## Hck Tyrosine-protein kinase HCK, Rattus norvegicus [P50545]

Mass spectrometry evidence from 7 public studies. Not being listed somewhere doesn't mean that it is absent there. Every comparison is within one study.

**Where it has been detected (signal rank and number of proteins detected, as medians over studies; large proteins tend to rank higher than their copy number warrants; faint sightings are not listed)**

NR8383 macrophages — no. 250 of 1300 (1 study)
NR8383 cells — no. 460 of 3700 (2 studies, 330 to 590)
spleen — no. 920 of 2600 (1 study)
urine — no. 960 of 1900 (1 study)
lung — no. 2200 of 6400 (2 studies, 1000 to 3400)
kidney — no. 3400 of 5400 (2 studies, 1700 to 5100)

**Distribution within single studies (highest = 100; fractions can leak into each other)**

brain 100, spleen 89, lung 80, testis 75, down to liver 13

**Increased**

hippocampus of 8.5-month-old male rats | NHE6 knockout vs wild type | 1.7× (n=7)

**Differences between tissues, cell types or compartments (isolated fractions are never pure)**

Rattus norvegicus | liver vs brain | 7.9× lower (n=8, technical repeats)